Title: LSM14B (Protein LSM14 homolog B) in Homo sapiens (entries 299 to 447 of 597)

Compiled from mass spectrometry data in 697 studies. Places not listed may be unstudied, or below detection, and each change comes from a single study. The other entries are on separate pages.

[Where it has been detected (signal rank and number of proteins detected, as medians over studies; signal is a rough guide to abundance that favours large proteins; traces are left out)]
• bronchial epithelial cells (Homo sapiens with Severe acute respiratory syndrome coronavirus 2)	rank 3000 of 5400 (1 study)
• retinal pigment epithelium	rank 3500 of 7100 (1 study)
• brain	rank 3100 of 5500 (2 studies, 3000 to 3100)
• KM12L4a cells	rank 3100 of 5600 (1 study)
• diffuse intrinsic pontine glioma cells	rank 2700 of 4100 (1 study)
• pancreatic duct-like organoids	rank 3000 of 5200 (2 studies, 2800 to 3100)
• fibroblasts (Homo sapiens with Human betaherpesvirus 5)	rank 3400 of 6900 (1 study)
• RPTEC/TERT1 cells	rank 2600 of 4000 (1 study)
• U-937 cells	rank 3300 of 6100 (4 studies, 1600 to 4000)
• nasal epithelium ALI culture (Homo sapiens with Severe acute respiratory syndrome coronavirus 2)	rank 2700 of 4300 (1 study)
• hTERT RPE-1 cells	rank 3500 of 7100 (3 studies, 2600 to 3600)
• OCI-AML2 cells	rank 3000 of 5200 (2 studies, 3000 to 3100)
• cancer cell lines	rank 3600 of 7300 (1 study)
• SIG-M5 cells	rank 3200 of 5800 (1 study)
• HEK293 cells	rank 3500 of 7100 (30 studies, middle half 2500 to 3900)
• DAOY cells	rank 3300 of 5900 (2 studies, 2800 to 3700)
• A549-ACE2 cells (Homo sapiens with Severe acute respiratory syndrome-related coronavirus)	rank 3200 of 5700 (1 study)
• A549-ACE2 cells	rank 3200 of 5700 (3 studies, 3200 to 4300)
• bronchial epithelial cells (Homo sapiens with Severe acute respiratory syndrome-related coronavirus)	rank 3100 of 5400 (1 study)
• lung endothelial cells	rank 3900 of 8500 (1 study)
• SK-OV-3 cells	rank 3000 of 4800 (3 studies, 2200 to 3300)
• brain endothelial cells	rank 3900 of 8500 (1 study)
• T cells	rank 3100 of 5400 (1 study)
• LS174T cells	rank 3300 of 6000 (1 study)
• dental pulp stem cells	rank 2800 of 4400 (1 study)
• breast tumor	rank 3300 of 5800 (2 studies, 3100 to 3400)
• A549-ACE2 cells (Homo sapiens with Severe acute respiratory syndrome coronavirus 2)	rank 3200 of 5400 (2 studies, 3100 to 3200)
• HBEC3-KT cells	rank 2900 of 4600 (1 study)
• Merkel cell carcinoma xenograft tumor (Homo sapiens with Mus musculus)	rank 4500 of 11000 (1 study)
• prefrontal cortex	rank 4000 of 8500 (1 study)
• SD-1 cells	rank 3300 of 5700 (1 study)
• THP-1 cells	rank 3400 of 6100 (6 studies, 2100 to 3900)
• LGG275 astrocytoma cells	rank 3200 of 5300 (1 study)
• A375R cells	rank 3300 of 5600 (1 study)
• CD34+ hematopoietic stem/progenitor cells	rank 3700 of 7000 (1 study)
• BT40 cells	rank 3000 of 4600 (1 study)
• hippocampus	rank 3000 of 4700 (2 studies, 2900 to 3200)
• N/TERT-1 keratinocytes	rank 3700 of 6900 (1 study)
• cardiac endothelial cells	rank 4100 of 8400 (1 study)
• SK-N-SH cells (Homo sapiens with Severe acute respiratory syndrome coronavirus 2)	rank 3000 of 4600 (1 study)
• Panc-1 cells	rank 3800 of 7200 (4 studies, 2800 to 4300)
• tumor pericytes	rank 3300 of 5600 (1 study)
• acute myeloid leukemia cells	rank 2900 of 4300 (1 study)
• BJ-5ta cells	rank 3600 of 6400 (1 study)
• kidney endothelial cells	rank 4100 of 8500 (1 study)
• HFFF-TERT fibroblasts (Homo sapiens with human cytomegalovirus)	rank 3400 of 5800 (1 study)
• iPSC-derived microglia	rank 3600 of 6500 (1 study)
• HEK293 Flp-In cells	rank 4100 of 8400 (1 study)
• aortic endothelial cells	rank 4200 of 8600 (1 study)
• RS4;11 cells	rank 3500 of 5800 (1 study)
• A1847 cells	rank 3000 of 4400 (1 study)
• HEK293A cells	rank 3000 of 4400 (1 study)
• EOL-1 cells	rank 3500 of 5900 (1 study)
• OV231 cells	rank 3900 of 7200 (1 study)
• OVSAHO cells	rank 3200 of 5000 (1 study)
• iPSC-derived cardiomyocytes	rank 3700 of 6400 (4 studies, 1100 to 5800)
• HaCaT cells (Homo sapiens with Human alphaherpesvirus 1)	rank 3500 of 5800 (1 study)
• ES-2 cells	rank 3200 of 4800 (1 study)
• microglia	rank 3900 of 7200 (1 study)
• cholangiocytes	rank 4000 of 7500 (1 study)
• HFFF-TERT fibroblasts (Homo sapiens with Human betaherpesvirus 5)	rank 4100 of 7800 (1 study)
• LPS141 cells	rank 4200 of 8200 (1 study)
• mesangial cells	rank 3800 of 6800 (1 study)
• HFFF2 cells (Homo sapiens with Human betaherpesvirus 5)	rank 3800 of 6800 (1 study)
• PLB-985 cells	rank 3600 of 5900 (1 study)
• HMy2.C1R cells	rank 4100 of 7700 (1 study)
• VCaP cells	rank 3700 of 6300 (2 studies, 3300 to 4100)
• MV4-11 cells	rank 3600 of 6000 (5 studies, 2200 to 3800)
• articular chondrocytes	rank 4000 of 7200 (1 study)
• THP-1 cells (Homo sapiens with Semliki Forest virus)	rank 3300 of 4900 (1 study)
• SKM-1 cells	rank 3600 of 6000 (1 study)
• skin	rank 3400 of 5200 (1 study)
• SW1463 cells	rank 4400 of 8600 (1 study)
• SK-MEL-2 cells	rank 4300 of 8000 (1 study)
• NCI-H2030 cells	rank 3600 of 5600 (2 studies, 3100 to 4100)
• lung tumor	rank 3900 of 6800 (2 studies, 3800 to 4000)
• ovarian tumor	rank 4100 of 7300 (3 studies, 3000 to 5000)
• OV81.2 cells	rank 4000 of 7200 (1 study)
• U1 cells (Homo sapiens with Human immunodeficiency virus 1)	rank 3800 of 6400 (1 study)
• blood outgrowth endothelial cells	rank 4400 of 8300 (1 study)
• dermal fibroblasts	rank 3700 of 5800 (3 studies, 1800 to 3900)
• CD4+CCR6+ T cells	rank 3400 of 5000 (1 study)
• kidney tubules	rank 3400 of 5000 (1 study)
• iPSC-derived myoblasts	rank 3600 of 5700 (1 study)
• HUVEC	rank 4200 of 7500 (4 studies, 3700 to 4600)
• SNU-423 cells	rank 3900 of 6600 (1 study)
• MCF10A cells	rank 4100 of 7400 (3 studies, 3900 to 4700)
• EGI-1 cells	rank 3700 of 5800 (1 study)
• AGS cells	rank 3500 of 5300 (3 studies, 3400 to 3700)
• Huh7 cells (Homo sapiens with MERS coronavirus)	rank 4000 of 6900 (1 study)
• pancreatic islets	rank 4000 of 6900 (1 study)
• gingival fibroblasts (Homo sapiens with Human alphaherpesvirus 1)	rank 3500 of 5200 (1 study)
• enteroids	rank 3900 of 6300 (1 study)
• lung	rank 4600 of 8800 (3 studies, 2700 to 4700)
• liver endothelial cells	rank 4500 of 8400 (1 study)
• CD8+ CAR-T cells	rank 3900 of 6400 (1 study)
• A-498 cells	rank 4200 of 7400 (1 study)
• D283 Med cells	rank 4800 of 9600 (1 study)
• fibroblasts	rank 4200 of 7300 (3 studies, 3400 to 4600)
• A549 cells	rank 4300 of 7500 (14 studies, middle half 3500 to 4600)
• HFF-1 cells	rank 4200 of 7200 (2 studies, 3600 to 4800)
• synovial fibroblasts	rank 3900 of 6000 (1 study)
• Ewing sarcoma cells	rank 4300 of 7300 (1 study)
• cervical squamous cell carcinoma cells	rank 4000 of 6300 (1 study)
• jejunal mucosa	rank 4100 of 6400 (1 study)
• left ventricle	rank 4200 of 6700 (2 studies, 3600 to 4700)
• iPSC-derived cardiac cells	rank 4200 of 6800 (1 study)
• liver	rank 4400 of 7500 (2 studies, 3400 to 5400)
• JeKo-1 cells	rank 3800 of 5500 (1 study)
• differentiated neural progenitor cells	rank 3900 of 5900 (1 study)
• A549 cells (Homo sapiens with Severe acute respiratory syndrome coronavirus 2)	rank 4000 of 6000 (2 studies, 3200 to 4900)
• MDA-MB-231-LM2 cells	rank 3900 of 5600 (1 study)
• transplanted colon organoids	rank 4300 of 6700 (1 study)
• induced hepatocytes	rank 4000 of 5900 (1 study)
• pancreatic neuroendocrine neoplasm	rank 4400 of 7000 (1 study)
• ARPE-19 cells	rank 4800 of 8300 (1 study)
• MM6 cells	rank 4100 of 5900 (1 study)
• prostate cancer organoids	rank 4500 of 7100 (1 study)
• exocrine pancreas	rank 4400 of 6700 (1 study)
• endothelial colony forming cells	rank 4900 of 8300 (1 study)
• skin tumor	rank 4400 of 6500 (1 study)
• fibroblasts (Homo sapiens with Murine respirovirus)	rank 4600 of 7300 (1 study)
• MEG-01 cells	rank 4700 of 7400 (1 study)
• Hep3B2.1-7 cells	rank 4400 of 6600 (1 study)
• jejunal enterocytes	rank 4300 of 6200 (1 study)
• hippocampal graft (Homo sapiens with Mus musculus)	rank 4800 of 7600 (1 study)
• pericytes (Homo sapiens with Human immunodeficiency virus 1 with Severe acute respiratory syndrome coronavirus 2)	rank 4500 of 6500 (1 study)
• NCI-H1568 cells	rank 4800 of 7200 (1 study)
• colon goblet cells	rank 4700 of 6800 (1 study)
• EA.hy926 cells	rank 5100 of 7900 (2 studies, 4500 to 5700)
• head and neck squamous cell carcinoma tumor	rank 5500 of 9200 (1 study)
• melanoma	rank 5000 of 7300 (1 study)
• IMR-90 cells	rank 5200 of 7500 (1 study)

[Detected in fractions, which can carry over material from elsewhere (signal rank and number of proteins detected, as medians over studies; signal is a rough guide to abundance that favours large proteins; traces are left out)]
• BEAS-2B cells, nucleus	rank 750 of 3600 (1 study)
• BEAS-2B cells, cytoplasm	rank 1100 of 3800 (1 study)
• BLaER1 cells, chromatin	rank 1300 of 4800 (1 study)
• rhabdomyosarcoma cells, membranes	rank 1300 of 4500 (1 study)

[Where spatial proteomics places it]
• nucleus (UniProt gives cytoplasm and cytoplasmic ribonucleoprotein granule)	NCI-H1975 cells, NCI-H2009 cells, U2OS cells, THP-1 cells
• ribosome	Flp-In 293 cells, SGBS adipocytes, iNeurons, CFBE41o- cells
• high-density nucleosol, including ribosome	HCC827 cells, MCF7 cells, NCI-H322 cells, U251 cells

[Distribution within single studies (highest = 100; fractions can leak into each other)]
• SUM149PT cells 100, MCF7 cells 95, BT-20 cells 86, HCC1143 cells 69, down to HCC38 cells 53
• induced pluripotent stem cells 100, HT-29 cells 82, RKO cells 29
• embryonic stem cells 100, foreskin fibroblasts 75, embryoid bodies 55
• ME-1 cells 100, NB4 cells 97, KG-1 cells 83, OCI-AML3 cells 79, down to ML-2 cells 10
• SK-MEL-1 cells 100, SK-MEL-3 cells 87, RPMI-7951 cells 63, SH-4 cells 54, down to G-361 cells 27
• 697 cells 100, RPMI-8402 cells 69, HAL-01 cells 65, SUP-B15 cells 64, down to TALL-104 cells 19
• COR-L24 cells 100, SU.86.86 cells 50, KYSE-270 cells 37, TT cells 32
• induced pluripotent stem cells 100, iPSC-derived endothelial cells 35, HUVEC 26
• CAL-33 cells 100, SK-N-AS cells 43, Jurkat cells 42, HEK293T cells 35